Sus scrofa Mannosyltransferase (ALG12)

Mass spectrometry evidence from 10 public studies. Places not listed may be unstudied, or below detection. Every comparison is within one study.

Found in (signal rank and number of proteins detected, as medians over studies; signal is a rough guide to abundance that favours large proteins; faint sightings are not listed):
  pancreas; rank 1500 of 6500 (2 studies, 1400 to 1600)
  proximal colon; rank 1400 of 3500 (1 study)
  granulosa cells; rank 1700 of 3100 (1 study)
  anterior pituitary cells; rank 2700 of 6400 (1 study)
  duodenum; rank 2100 of 3500 (1 study)
  cecum; rank 2200 of 3500 (1 study)
  liver; rank 2900 of 5600 (1 study)
  endometrium; rank 3400 of 5100 (1 study)
  pancreatic ductal organoids; rank 4300 of 8300 (1 study)
  lung; rank 3900 of 6100 (1 study)
  pituitary gland; rank 4100 of 6400 (1 study)